== Proteins of Campylobacter jejuni grown in Mueller-Hinton medium [1-439 of 1317] ==

Campylobacter jejuni is a microaerophilic, flagellated epsilonproteobacterium and a leading cause of bacterial food-borne diarrhoea. Cultures were grown in Mueller-Hinton broth and whole-cell proteins were identified and counted by tandem mass spectrometry, as part of a multi-species collection of bacterial proteomes for training deep-learning peptide sequencing.

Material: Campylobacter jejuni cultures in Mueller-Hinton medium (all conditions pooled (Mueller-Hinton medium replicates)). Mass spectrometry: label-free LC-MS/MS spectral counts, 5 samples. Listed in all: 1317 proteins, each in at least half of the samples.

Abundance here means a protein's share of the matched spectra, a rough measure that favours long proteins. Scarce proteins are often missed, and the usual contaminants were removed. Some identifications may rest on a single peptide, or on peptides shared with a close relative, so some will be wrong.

AIW10445.1 (membrane protein): 25000 ppm
AIW09725.1 (elongation factor Tu): 13000 ppm
AIW10408.1 (molecular chaperone GroEL): 12000 ppm
AIW09733.1 (DNA-directed RNA polymerase subunit beta): 11000 ppm
AIW09734.1 (DNA-directed RNA polymerase subunit beta'): 9900 ppm
AIW10779.1 (chemotaxis protein): 9200 ppm
AIW09545.1 (chemotaxis protein A): 7500 ppm
AIW10729.1 (1-pyrroline-5-carboxylate dehydrogenase): 7200 ppm
AIW10704.1 (Pyruvate-flavodoxin oxidoreductase): 7000 ppm
AIW09761.1 (molecular chaperone ClpB): 6600 ppm
AIW10104.1 (30S ribosomal protein S1): 6000 ppm
AIW09983.1 (molecular chaperone DnaK): 5500 ppm
AIW09809.1 (hypothetical protein CJH_02840): 5300 ppm
AIW09386.1 (F0F1 ATP synthase subunit beta): 5200 ppm
AIW10938.1 (O-acetylhomoserine aminocarboxypropyltransferase): 5200 ppm
AIW10004.1 (nitrate reductase catalytic subunit): 5100 ppm
AIW09779.1 (isocitrate dehydrogenase): 5000 ppm
AIW09471.1 (trigger factor): 4700 ppm
AIW10732.1 (MCP-type signal transduction protein): 4600 ppm
AIW09747.1 (elongation factor P): 4500 ppm
AIW10737.1 (formate dehydrogenase): 4500 ppm
AIW09770.1 (heat shock protein Hsp90): 4500 ppm
AIW10123.1 (DNA-binding protein): 4400 ppm
AIW09625.1 (hemolysin D): 4200 ppm
AIW09667.1 (fumarate reductase): 4200 ppm
AIW10152.1 (preprotein translocase subunit SecA): 4100 ppm
AIW09758.1 (alanyl-tRNA synthetase): 3800 ppm
AIW09782.1 (succinyl-CoA synthetase subsunit alpha): 3800 ppm
AIW09732.1 (50S ribosomal protein L7/L12): 3700 ppm
AIW10186.1 (glutamine ABC transporter substrate-binding protein): 3700 ppm
AIW10055.1 (bifunctional aconitate hydratase 2/2-methylisocitrate dehydratase): 3700 ppm
AIW09415.1 (translation initiation factor IF-2): 3700 ppm
AIW10810.1 (DNA-directed RNA polymerase subunit alpha): 3700 ppm
AIW10512.1 (flagellin): 3600 ppm
AIW10915.1 (50S ribosomal protein L2): 3600 ppm
AIW10309.1 (chemotaxis protein): 3500 ppm
AIW10921.1 (ribonuclease J): 3500 ppm
AIW10440.1 (polynucleotide phosphorylase): 3500 ppm
AIW10890.1 (hypothetical protein CJH_08755): 3500 ppm
AIW10452.1 (hydrogenase 2 large subunit): 3500 ppm
AIW10314.1 (cell division protein FtsH): 3400 ppm
AIW09624.1 (RND transporter): 3200 ppm
AIW09307.1 (histidine kinase): 3200 ppm
AIW09538.1 (rod shape-determining protein Mbl): 3200 ppm
AIW10897.1 (DNA topoisomerase I): 3200 ppm
AIW09366.1 (aspartate ammonia-lyase): 3100 ppm
AIW09928.1 (peptidyl-prolyl cis-trans isomerase): 3100 ppm
AIW10809.1 (30S ribosomal protein S4): 3100 ppm
AIW10906.1 (50S ribosomal protein L5): 3000 ppm
AIW10662.1 (GDP-L-fucose synthase): 3000 ppm
AIW09294.1 (glutamate synthase): 3000 ppm
AIW09781.1 (malate--CoA ligase subunit beta): 2900 ppm
AIW09618.1 (phosphoglucosamine mutase): 2900 ppm
AIW09660.1 (serine hydroxymethyltransferase): 2900 ppm
AIW10406.1 (hypothetical protein CJH_06090): 2900 ppm
AIW10229.1 (DNA gyrase subunit A): 2900 ppm
AIW10259.1 (inosine 5'-monophosphate dehydrogenase): 2900 ppm
AIW10788.1 (NADH dehydrogenase subunit G): 2800 ppm
AIW09673.1 (GMC family oxidoreductase): 2800 ppm
AIW09601.1 (UvrABC system subunit A): 2800 ppm
AIW09904.1 (ATP-dependent protease): 2800 ppm
AIW09546.1 (chemotaxis protein CheY): 2700 ppm
AIW10377.1 (biotin synthase): 2700 ppm
AIW09384.1 (F0F1 ATP synthase subunit alpha): 2700 ppm
AIW10668.1 (UDP-glucose 6-dehydrogenase): 2700 ppm
AIW10273.1 (Lon protease): 2700 ppm
AIW10894.1 (type II citrate synthase): 2700 ppm
AIW09613.1 (chemotaxis protein CheY): 2600 ppm
AIW09408.1 (membrane protein): 2600 ppm
AIW09784.1 (2-oxoglutarate ferredoxin oxidoreductase subunit alpha): 2600 ppm
AIW09349.1 (hypothetical protein CJH_00365): 2600 ppm
AIW09623.1 (outer membrane channel protein CmeC): 2600 ppm
AIW10415.1 (serine protease): 2600 ppm
AIW10097.1 (cell division protein FtsK): 2500 ppm
AIW10546.1 (fumarate hydratase): 2500 ppm
AIW09290.1 (DNA gyrase subunit B): 2500 ppm
AIW09878.1 (ketol-acid reductoisomerase): 2500 ppm
AIW09730.1 (50S ribosomal protein L1): 2500 ppm
AIW10128.1 (ribose-phosphate pyrophosphokinase): 2500 ppm
AIW10478.1 (glutamyl-tRNA synthetase): 2500 ppm
AIW10421.1 (glycyl-tRNA synthetase subunit beta): 2400 ppm
AIW10203.1 (RNA polymerase sigma factor RpoD): 2400 ppm
AIW10937.1 (homoserine O-succinyltransferase): 2300 ppm
AIW10107.1 (phenylalanyl-tRNA synthetase subunit beta): 2300 ppm
AIW10912.1 (30S ribosomal protein S3): 2300 ppm
AIW10307.1 (ATP-dependent Clp protease ClpA): 2300 ppm
AIW10435.1 (GMP synthase): 2300 ppm
AIW10370.1 (30S ribosomal protein S2): 2300 ppm
AIW09933.1 (glutamine synthetase): 2300 ppm
AIW09505.1 (cysteine desulfarase): 2300 ppm
AIW09943.1 (signal recognition particle): 2300 ppm
AIW10215.1 (cytochrome C biogenesis protein): 2200 ppm
AIW10102.1 (3-phosphoglycerate dehydrogenase): 2200 ppm
AIW10122.1 (cysteine synthase): 2200 ppm
AIW10754.1 (DNA polymerase sliding clamp subunit): 2200 ppm
AIW09540.1 (carbamoyl phosphate synthase large subunit): 2200 ppm
AIW09746.1 (30S ribosomal protein S7): 2200 ppm
AIW09593.1 (peroxidase): 2200 ppm
AIW09325.1 (GTP-binding protein): 2200 ppm
AIW10253.1 (restriction endonuclease): 2200 ppm
AIW09650.1 (pyruvate kinase): 2100 ppm
AIW10497.1 (acyl carrier protein): 2000 ppm
AIW10580.1 (phosphoglycerate kinase): 2000 ppm
AIW09544.1 (chemotaxis protein): 2000 ppm
AIW10374.1 (ubiquinol cytochrome C oxidoreductase): 2000 ppm
AIW09423.1 (chemotaxis protein): 2000 ppm
AIW09968.1 (ABC transporter substrate-binding protein): 2000 ppm
AIW09999.1 (valyl-tRNA synthetase): 2000 ppm
AIW09843.1 (peptidyl-prolyl cis-trans isomerase): 2000 ppm
AIW10072.1 (glutamate-1-semialdehyde aminotransferase): 2000 ppm
AIW09763.1 (peptidase S41): 2000 ppm
AIW09886.1 (aspartyl-tRNA synthetase): 1900 ppm
AIW09597.1 (DNA polymerase I): 1900 ppm
AIW10453.1 (quinone-reactive Ni/Fe-hydrogenase small chain): 1900 ppm
AIW09907.1 (argininosuccinate synthase): 1900 ppm
AIW10200.1 (hypothetical protein CJH_05000): 1900 ppm
AIW09651.1 (malate:quinone oxidoreductase): 1900 ppm
AIW09391.1 (translocation protein TolB): 1900 ppm
AIW10262.1 (isoleucyl-tRNA synthase): 1900 ppm
AIW10372.1 (cytochrome C): 1900 ppm
AIW10369.1 (elongation factor Ts): 1900 ppm
AIW09930.1 (cell division protein FtsZ): 1900 ppm
AIW10901.1 (30S ribosomal protein S5): 1800 ppm
AIW09305.1 (dihydroneopterin aldolase): 1800 ppm
AIW10903.1 (50S ribosomal protein L6): 1800 ppm
AIW09987.1 (aspartate aminotransferase): 1800 ppm
AIW09315.1 (CTP synthetase): 1800 ppm
AIW10295.1 (S-adenosylmethionine synthetase): 1800 ppm
AIW09647.1 (seryl-tRNA synthetase): 1800 ppm
AIW10674.1 (sugar ABC transporter substrate-binding protein): 1800 ppm
AIW10661.1 (GDP-mannose 4,6-dehydratase): 1800 ppm
AIW09952.1 (DNA polymerase III subunit alpha): 1800 ppm
AIW09295.1 (hypothetical protein CJH_00040): 1800 ppm
AIW09924.1 (type I restriction endonuclease subunit M): 1800 ppm
AIW10917.1 (50S ribosomal protein L4): 1700 ppm
AIW09530.1 (membrane protein): 1700 ppm
AIW10665.1 (glycosyl transferase): 1700 ppm
AIW09524.1 (chemotaxis protein): 1700 ppm
AIW10547.1 (peptidase S8): 1700 ppm
AIW10807.1 (30S ribosomal protein S13): 1700 ppm
AIW10706.1 (outer membrane fibronectin-binding protein): 1700 ppm
AIW10541.1 (polyphosphate kinase): 1700 ppm
AIW09418.1: 1700 ppm
AIW10165.1 (phosphoribosylformylglycinamidine synthase): 1700 ppm
AIW10458.1 (potassium-transporting ATPase subunit C): 1700 ppm
AIW09648.1 (membrane protein): 1700 ppm
AIW09537.1 (ATP-dependent protease): 1700 ppm
AIW10574.1 (adenylosuccinate lyase): 1700 ppm
AIW09410.1 (peptidase M23): 1600 ppm
AIW09482.1 (threonyl-tRNA synthetase): 1600 ppm
AIW09889.1 (diguanylate cyclase): 1600 ppm
AIW10143.1 (biotin attachment protein): 1600 ppm
AIW10918.1 (50S ribosomal protein L3): 1600 ppm
AIW09659.1 (lysyl-tRNA synthetase): 1600 ppm
AIW10235.1 (multidrug transporter): 1600 ppm
AIW09922.1 (phosphate acetyltransferase): 1600 ppm
AIW10384.1 (glutamyl-tRNA amidotransferase subunit B): 1600 ppm
AIW09289.1 (DNA polymerase III subunit beta): 1600 ppm
AIW10139.1 (aminopeptidase A): 1600 ppm
AIW10270.1 (30S ribosomal protein S6): 1600 ppm
AIW10646.1 (cytochrome P450): 1600 ppm
AIW10347.1 (transcription termination factor Rho): 1600 ppm
AIW09392.1 (peptidoglycan associated lipoprotein): 1500 ppm
AIW09447.1 (superoxide dismutase): 1500 ppm
AIW10003.1 (thiol peroxidase): 1500 ppm
AIW10117.1 (hypothetical protein CJH_04520): 1500 ppm
AIW09731.1 (50S ribosomal protein L10): 1500 ppm
AIW09998.1 (methionine ABC transporter ATP-binding protein): 1500 ppm
AIW10548.1 (glucosamine--fructose-6-phosphate aminotransferase): 1500 ppm
AIW10400.1 (FAD-binding protein): 1500 ppm
AIW10239.1 (acetyl-CoA carboxylase subunit alpha): 1500 ppm
AIW10757.1 (acetyl-CoA synthetase): 1500 ppm
AIW09380.1 (chromosome partitioning protein ParB): 1500 ppm
AIW10860.1 (transketolase): 1500 ppm
AIW10904.1 (30S ribosomal protein S8): 1500 ppm
AIW10707.1 (30S ribosomal protein S9): 1400 ppm
AIW09542.1 (transaldolase): 1400 ppm
AIW09980.1 (ferric enterobactin uptake receptor): 1400 ppm
AIW10359.1 (hypothetical protein CJH_05845): 1400 ppm
AIW10792.1 (NADH dehydrogenase subunit C): 1400 ppm
AIW10510.1 (PseE protein): 1400 ppm
AIW09644.1 (GTP-binding protein Der): 1400 ppm
AIW10708.1 (50S ribosomal protein L13): 1400 ppm
AIW10821.1 (sodium:proton antiporter): 1400 ppm
AIW10885.1 (enolase): 1400 ppm
AIW09344.1 (flagellar biosynthesis regulator FlhF): 1300 ppm
AIW10655.1 (methyltransferase): 1300 ppm
AIW10131.1 (amino acid ABC transporter substrate-binding protein): 1300 ppm
AIW09312.1 (ribonucleotide-diphosphate reductase subunit alpha): 1300 ppm
AIW09703.1 (chemotaxis protein): 1300 ppm
AIW09385.1 (F0F1 ATP synthase subunit gamma): 1300 ppm
AIW09791.1 (prolyl-tRNA synthetase): 1300 ppm
AIW10780.1 (paralysed flagellum protein): 1300 ppm
AIW10457.1 (tyrosyl-tRNA synthetase): 1300 ppm
AIW09504.1 (nitrogen-fixing protein NifU): 1300 ppm
AIW09929.1 (cell division protein FtsA): 1300 ppm
AIW10886.1 (recombinase RecA): 1300 ppm
AIW09354.1 (iron-sulfur protein): 1300 ppm
AIW09672.1 (oxidoreductase): 1300 ppm
AIW10062.1 (lytic transglycosylase): 1300 ppm
AIW09935.1 (protease): 1300 ppm
AIW10292.1 (preprotein translocase subunit SecD): 1300 ppm
AIW10666.1 (UDP-galactopyranose mutase): 1300 ppm
AIW10194.1 (coproporphyrinogen III oxidase): 1300 ppm
AIW10233.1 (multidrug transporter): 1300 ppm
AIW10290.1 (leucyl-tRNA synthetase): 1300 ppm
AIW10402.1 (membrane protein): 1300 ppm
AIW10688.1 (hypothetical protein CJH_07655): 1300 ppm
AIW10232.1 (elongation factor 4): 1200 ppm
AIW09393.1 (hypothetical protein CJH_00585): 1200 ppm
AIW09833.1 (NAD-dependent DNA ligase LigA): 1200 ppm
AIW10872.1 (iron permease): 1200 ppm
AIW10447.1 (chemotaxis protein CheY): 1200 ppm
AIW09320.1 (hypothetical protein CJH_00205): 1200 ppm
AIW09859.1 (ferritin): 1200 ppm
AIW09662.1 (membrane protein): 1200 ppm
AIW09950.1 (phospho-2-dehydro-3-deoxyheptonate aldolase): 1200 ppm
AIW10455.1 (N-acetylmuramoyl-L-alanine amidase): 1200 ppm
AIW09940.1 (zinc ribbon domain-containing protein): 1200 ppm
AIW10465.1 (fibronectin): 1200 ppm
AIW09764.1 (phosphoribosylaminoimidazole-succinocarboxamide synthase): 1200 ppm
AIW10209.1 (membrane protein): 1200 ppm
AIW09580.1 (1-deoxy-D-xylulose-5-phosphate synthase): 1200 ppm
AIW10226.1: 1200 ppm
AIW10260.1 (aspartyl/glutamyl-tRNA amidotransferase subunit A): 1200 ppm
AIW10653.1 (hypothetical protein CJH_07475): 1200 ppm
AIW10416.1 (cobalamin ABC transporter permease): 1200 ppm
AIW10376.1 (PAS sensor protein): 1200 ppm
AIW10108.1 (phenylalanyl-tRNA synthetase subunit alpha): 1200 ppm
AIW10002.1 (hypothetical protein CJH_03905): 1200 ppm
AIW09669.1 (ATP-binding protein): 1200 ppm
AIW10663.1 (dTDP-4-dehydrorhamnose 3,5-epimerase): 1200 ppm
AIW09343.1 (ATP-binding protein): 1200 ppm
AIW09701.1 (acetyl-CoA carboxylase subunit alpha): 1200 ppm
AIW09676.1 (hypothetical protein CJH_02095): 1200 ppm
AIW10581.1 (glyceraldehyde-3-phosphate dehydrogenase): 1200 ppm
AIW10913.1 (50S ribosomal protein L22): 1200 ppm
AIW10163.1 (phosphoribosylaminoimidazolecarboxamide formyltransferase): 1200 ppm
AIW10375.1 (tRNA uridine 5-carboxymethylaminomethyl modification protein): 1100 ppm
AIW10664.1 (capsule biosynthesis protein CapA): 1100 ppm
AIW10000.1 (hypothetical protein CJH_03895): 1100 ppm
AIW10029.1 (dihydrodipicolinate synthase): 1100 ppm
AIW09516.1 (hypothetical protein CJH_01275): 1100 ppm
AIW09335.1 (thiouridylase): 1100 ppm
AIW10656.1 (sugar transferase): 1100 ppm
AIW10058.1 (methionyl-tRNA synthetase): 1100 ppm
AIW10396.1 (ribonuclease): 1100 ppm
AIW09760.1 (penicillin-binding protein): 1100 ppm
AIW09845.1 (membrane protein): 1100 ppm
AIW10902.1 (50S ribosomal protein L18): 1100 ppm
AIW10027.1 (diguanylate cyclase): 1100 ppm
AIW09810.1 (replicative DNA helicase): 1100 ppm
AIW09518.1 (sulfatase): 1100 ppm
AIW10197.1 (delta-aminolevulinic acid dehydratase): 1100 ppm
AIW10364.1 (arginyl-tRNA synthetase): 1100 ppm
AIW09923.1 (acetate kinase): 1100 ppm
AIW10168.1 (insertase): 1100 ppm
AIW10563.1 (hypothetical protein CJH_07005): 1100 ppm
AIW09570.1 (50S ribosomal protein L25): 1100 ppm
AIW09785.1 (2-oxoglutarate ferredoxin oxidoreductase subunit beta): 1100 ppm
AIW10660.1 (dehydrogenase): 1100 ppm
AIW09728.1 (transcription antitermination protein NusG): 1100 ppm
AIW10873.1 (iron transporter): 1100 ppm
AIW09844.1 (fructose-bisphosphate aldolase): 1100 ppm
AIW09689.1 (UDP-N-acetylmuramoyl-L-alanyl-D-glutamate synthetase): 1100 ppm
AIW10573.1 (cystathionine beta-lyase): 1100 ppm
AIW10285.1 (transcription-repair coupling factor): 1100 ppm
AIW10439.1 (hypothetical protein CJH_06260): 1100 ppm
AIW09429.1 (aspartate aminotransferase): 1100 ppm
AIW10675.1 (capsule polysaccharide transporter): 1100 ppm
AIW09948.1 (50S ribosomal protein L19): 1100 ppm
AIW10836.1 (hypothetical protein CJH_08430): 1100 ppm
AIW10717.1 (peptidase S13): 1100 ppm
AIW09577.1 (flagellar M-ring protein FliF): 1100 ppm
AIW10234.1 (hemolysin D): 1100 ppm
AIW10030.1 (7-alpha-hydroxysteroid dehydrogenase): 1100 ppm
AIW10298.1 (oligoendopeptidase F): 1000 ppm
AIW10911.1 (50S ribosomal protein L16): 1000 ppm
AIW10035.1 (threonine synthase): 1000 ppm
AIW10527.1 (enterochelin ABC transporter substrate-binding protein): 1000 ppm
AIW09576.1 (histidinol-phosphate aminotransferase): 1000 ppm
AIW09373.1 (50S ribosomal protein L21): 1000 ppm
AIW09949.1 (hydroxyisourate hydrolase): 1000 ppm
AIW09786.1 (2-oxoglutarate:acceptor oxidoreductase): 1000 ppm
AIW09496.1 (ribonucleotide-diphosphate reductase subunit beta): 1000 ppm
AIW10077.1 (UDP-N-acetylglucosamine 1-carboxyvinyltransferase): 1000 ppm
AIW10207.1: 1000 ppm
AIW09888.1 (DNA repair protein RecN): 1000 ppm
AIW10725.1 (adenylosuccinate synthetase): 1000 ppm
AIW09397.1 (PP-loop family protein): 1000 ppm
AIW10551.1 (peptidase S8): 1000 ppm
AIW10824.1 (sulfate adenylyltransferase): 1000 ppm
AIW09403.1 (membrane protein): 1000 ppm
AIW09668.1 (fumarate reductase): 1000 ppm
AIW10460.1 (uridylate kinase): 1000 ppm
AIW09371.1 (hypothetical protein CJH_00475): 1000 ppm
AIW10446.1 (molecular chaperone DnaJ): 1000 ppm
AIW09428.1 (homoserine dehydrogenase): 990 ppm
AIW10495.1 (amino acid adenylation protein): 990 ppm
AIW09370.1 (hypothetical protein CJH_00470): 990 ppm
AIW09655.1 (hypothetical protein CJH_01975): 990 ppm
AIW09299.1 (non-heme iron protein): 990 ppm
AIW10256.1 (UDP-N-acetylmuramate--alanine ligase): 990 ppm
AIW10550.1 (hypothetical protein CJH_06940): 980 ppm
AIW10840.1 (serine dehydratase): 980 ppm
AIW10748.1 (CRISPR-associated protein): 980 ppm
AIW10891.1 (hypothetical protein CJH_08760): 980 ppm
AIW10856.1 (UDP-N-acetylmuramoylalanyl-D-glutamate--2,6-diaminopimelate ligase): 980 ppm
AIW09531.1 (branched-chain amino acid aminotransferase): 970 ppm
AIW09691.1 (phosphoglyceromutase): 970 ppm
AIW10132.1 (ABC transporter ATP-binding protein): 970 ppm
AIW09794.1 (3-octaprenyl-4-hydroxybenzoate carboxy-lyase): 970 ppm
AIW10272.1 (30S ribosomal protein S18): 970 ppm
AIW10216.1 (amino acid ABC transporter ATP-binding protein): 970 ppm
AIW09654.1 (hypothetical protein CJH_01970): 960 ppm
AIW09944.1 (30S ribosomal protein S16): 960 ppm
AIW09773.1 (penicillin-binding protein): 960 ppm
AIW10549.1 (nucleotidyltransferase): 960 ppm
AIW10908.1 (50S ribosomal protein L14): 960 ppm
AIW10673.1 (arabinose 5-phosphate isomerase): 950 ppm
AIW09829.1 (aspartate kinase): 950 ppm
AIW10187.1 (hypothetical protein CJH_04930): 950 ppm
AIW09717.1 (hypothetical protein CJH_02330): 950 ppm
AIW10858.1 (peptide-binding protein): 940 ppm
AIW10919.1 (30S ribosomal protein S10): 940 ppm
AIW10288.1 (hypothetical protein CJH_05475): 930 ppm
AIW09606.1 (tryptophan synthase subunit beta): 930 ppm
AIW09288.1 (chromosomal replication initiation protein): 920 ppm
AIW10800.1 (oxidoreductase): 920 ppm
AIW10709.1 (recombinase RecB): 920 ppm
AIW09374.1 (50S ribosomal protein L27): 920 ppm
AIW10254.1 (DNA strand exchange inhibitor protein): 910 ppm
AIW09729.1 (50S ribosomal protein L11): 910 ppm
AIW10791.1 (NADH dehydrogenase subunit D): 910 ppm
AIW09821.1 (acetolactate synthase): 890 ppm
AIW10225.1 (aspartate-semialdehyde dehydrogenase): 890 ppm
AIW09989.1 (arginine decarboxylase): 890 ppm
AIW09574.1 (HAD family hydrolase): 890 ppm
AIW09368.1 (hypothetical protein CJH_00460): 890 ppm
AIW09510.1 (hypothetical protein CJH_01245): 890 ppm
AIW09348.1 (endopeptidase IV): 880 ppm
AIW10490.1 (HAD family hydrolase): 870 ppm
AIW10337.1 (hypothetical protein CJH_05730): 870 ppm
AIW10341.1 (cytochrome C biogenesis protein CcdA): 870 ppm
AIW10786.1 (NADH dehydrogenase subunit I): 860 ppm
AIW09695.1 (succinate dehydrogenase): 860 ppm
AIW09700.1 (3-oxoacyl-ACP synthase): 860 ppm
AIW10820.1 (2,3,4,5-tetrahydropyridine-2,6-carboxylate N-succinyltransferase): 860 ppm
AIW10823.1 (chemotaxis protein CheY): 860 ppm
AIW09715.1 (transcription elongation factor NusA): 860 ppm
AIW10156.1 (hypothetical protein CJH_04760): 860 ppm
AIW10318.1 (UDP-GlcNAc C4,6 dehydratase): 850 ppm
AIW10142.1 (phosphoenolpyruvate carboxykinase): 850 ppm
AIW10348.1 (DNA polymerase III subunit gamma/tau): 850 ppm
AIW10414.1 (chemotaxis protein CheY): 840 ppm
AIW10772.1 (DNA methyltransferase): 840 ppm
AIW10480.1 (biotin carboxylase): 840 ppm
AIW10914.1 (30S ribosomal protein S19): 840 ppm
AIW10812.1 (ATP phosphoribosyltransferase): 840 ppm
AIW09474.1 (amidophosphoribosyltransferase): 840 ppm
AIW10041.1 (N-acetylglucosamine-1-phosphate uridyltransferase): 830 ppm
AIW10477.1 (malate dehydrogenase): 830 ppm
AIW10297.1 (aspartate carbamoyltransferase): 830 ppm
AIW10749.1 (phosphoribosylaminoimidazole synthetase): 830 ppm
AIW10211.1 (potassium transporter TrkA): 830 ppm
AIW09503.1 (mechanosensitive ion channel protein): 830 ppm
AIW09718.1 (peptidase M16): 820 ppm
AIW10578.1 (enoyl-ACP reductase): 820 ppm
AIW09683.1 (ABC transporter ATP-binding protein): 810 ppm
AIW09684.1 (hypothetical protein CJH_02135): 810 ppm
AIW09509.1 (50S ribosomal protein L20): 810 ppm
AIW09899.1 (peptidase M24): 810 ppm
AIW10436.1 (hypothetical protein CJH_06245): 800 ppm
AIW10654.1 (methyltransferase): 800 ppm
AIW09383.1 (F0F1 ATP synthase subunit delta): 790 ppm
AIW10900.1 (50S ribosomal protein L15): 790 ppm
AIW10811.1 (50S ribosomal protein L17): 790 ppm
AIW09628.1 (30S ribosomal protein S21): 790 ppm
AIW10939.1 (flagellar hook protein FlgE): 790 ppm
AIW10742.1 (bilirubin oxidase): 790 ppm
AIW10231.1 (membrane protein): 780 ppm
AIW09296.1 (glutamate synthase subunit beta): 780 ppm
AIW09379.1 (sporulation initiation inhibitor Soj): 780 ppm
AIW10210.1 (3-dehydroquinate synthase): 780 ppm
AIW09823.1 (UDP-3-O-(3-hydroxymyristoyl) glucosamine N-acyltransferase): 780 ppm
AIW09807.1 (pyridine nucleotide-disulfide oxidoreductase): 780 ppm
AIW09670.1 (ATP-binding protein): 780 ppm
AIW10672.1 (sugar transferase): 780 ppm
AIW09575.1 (chloride transporter): 780 ppm
AIW09713.1 ((dimethylallyl)adenosine tRNA methylthiotransferase): 780 ppm
AIW09316.1 (recombination protein RecJ): 770 ppm
AIW09745.1 (30S ribosomal protein S12): 770 ppm
AIW09778.1 (hypothetical protein CJH_02680): 770 ppm
AIW10817.1 (HrgA protein): 770 ppm
AIW09885.1 (adenylate kinase): 770 ppm
AIW10738.1 (formate dehydrogenase): 760 ppm
AIW09595.1 (flagellar motor protein MotB): 760 ppm
AIW10382.1 (dihydroorotase): 760 ppm
AIW09658.1 (Fur family transcriptional regulator): 760 ppm
AIW10407.1 (molecular chaperone GroES): 750 ppm
AIW09353.1 (hypothetical protein CJH_00385): 750 ppm
AIW10760.1 (tungsten ABC transporter substrate-binding protein): 750 ppm
AIW10110.1 (4-methyl-5(B-hydroxyethyl)-thiazole monophosphate biosynthesis protein): 750 ppm
AIW10342.1 (ADP-L-glycero-D-manno-heptose-6-epimerase): 750 ppm
AIW10920.1 (ribosomal large subunit pseudouridine synthase B): 750 ppm
AIW10822.1 (2-C-methyl-D-erythritol 4-phosphate cytidylyltransferase): 750 ppm
AIW10565.1 (flavodoxin): 740 ppm
AIW09610.1 (membrane protein): 740 ppm
AIW09394.1 (peptidyl-prolyl cis-trans isomerase): 740 ppm
AIW09539.1 (rod shape-determining protein MreC): 740 ppm
AIW10456.1 (2-nitropropane dioxygenase): 730 ppm
AIW10667.1 (UDP-glucose 4-epimerase): 730 ppm
AIW10483.1 (N-acetyl glucosamine/N-acetyl galactosamine epimerase): 730 ppm
AIW09641.1 (6,7-dimethyl-8-ribityllumazine synthase): 730 ppm
AIW10469.1 (tRNA (guanine-N(7)-)-methyltransferase): 720 ppm
AIW09705.1 (50S ribosomal protein L28): 720 ppm
AIW10114.1 (amino acid carrier protein): 720 ppm
AIW09431.1 (membrane protein): 710 ppm
AIW09693.1 (3-ketoacyl-ACP reductase): 710 ppm
AIW09664.1 (hypothetical protein CJH_02020): 710 ppm
AIW09799.1 (elongation factor P): 710 ppm
AIW09790.1 (glutamyl-tRNA reductase): 710 ppm
AIW10300.1 (ATP-dependent DNA helicase): 710 ppm
AIW10141.1 (argininosuccinate lyase): 710 ppm
AIW10401.1 (exporting protein): 710 ppm
AIW09536.1 (UDP-N-acetylglucosamine acyltransferase): 700 ppm
AIW09426.1 (thioredoxin): 700 ppm
AIW09616.1 (cytochrome C biogenesis protein CcsA): 700 ppm
AIW09425.1 (thioredoxin reductase): 700 ppm
AIW10721.1 (carbamoyl phosphate synthase small subunit): 690 ppm
AIW09382.1 (F0F1 ATP synthase subunit B): 690 ppm
AIW10068.1 (hypothetical protein CJH_04250): 690 ppm
AIW09450.1 (saccharopine dehydrogenase): 690 ppm
AIW10916.1 (50S ribosomal protein L23): 680 ppm
AIW10015.1 (aminotransferase): 680 ppm
AIW09777.1 (aminodeoxychorismate lyase): 680 ppm
AIW09750.1 (hypothetical protein CJH_02530): 680 ppm
AIW09856.1 (hypothetical protein CJH_03090): 680 ppm
AIW09635.1: 680 ppm

Beyond an abundant membrane protein, translation factors and chaperones, the top includes several chemotaxis proteins and flagellin, reflecting the organism's motility. Respiratory enzymes for alternative electron acceptors and donors are also prominent, including nitrate reductase, fumarate reductase, formate dehydrogenase and a hydrogenase large subunit.